RPL24 – Large ribosomal subunit protein eL24 in Bos taurus

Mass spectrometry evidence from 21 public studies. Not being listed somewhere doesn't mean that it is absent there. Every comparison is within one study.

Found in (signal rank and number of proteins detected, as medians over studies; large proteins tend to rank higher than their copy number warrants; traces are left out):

- myoblasts | rank 70 of 4800 (1 study)
- soft palate epithelial cells (Bos taurus with Foot-and-mouth disease virus) | rank 95 of 2400 (1 study)
- cumulus cells | rank 200 of 2100 (1 study)
- endometrial epithelial cells | rank 280 of 1700 (1 study)
- submandibular gland | rank 400 of 3100 (1 study)
- blastocyst | rank 340 of 2200 (2 studies, 320 to 360)
- MDBK cells (Bos taurus with Caprine alphaherpesvirus 1) | rank 410 of 3100 (1 study)
- MDBK cells | rank 420 of 3100 (1 study)
- anterior pituitary | rank 690 of 3800 (1 study)
- peripheral blood lymphocytes | rank 560 of 1900 (1 study)
- 8-12 cell embryo | rank 550 of 1600 (1 study)
- kidney | rank 1100 of 5200 (1 study)
- 4-6 cell embryo | rank 660 of 1600 (1 study)
- milk somatic cells | rank 660 of 1500 (1 study)
- testis | rank 1300 of 4400 (1 study)
- granulosa cells | rank 1300 of 4100 (1 study)
- rumen epithelium | rank 1200 of 3000 (1 study)
- embryo | rank 970 of 1700 (1 study)
- arcuate nucleus | rank 2600 of 4300 (1 study)

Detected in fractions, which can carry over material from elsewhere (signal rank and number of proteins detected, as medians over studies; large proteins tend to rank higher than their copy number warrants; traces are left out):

- uterine fluid, extracellular vesicles | rank 150 of 1600 (2 studies, 150 to 160)
- heart, mitochondria | rank 870 of 3500 (1 study)

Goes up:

- blastocyst vs 8-12 cell stage [pools of 4 in vivo-developed embryos from Holstein donor cows]: 2.8-fold (n=4)

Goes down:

- conventional differentiation medium vs undifferentiated myoblasts in myoblast medium [primary bovine myoblast lines derived from skeletal muscle and expanded in culture]: 1.8-fold (n=2)

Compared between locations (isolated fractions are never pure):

- outer cortex region 1 vs outer cortex region 2 [insoluble fraction of lens cortex fiber cells from bovine lenses]: 1.8-fold higher (n=4)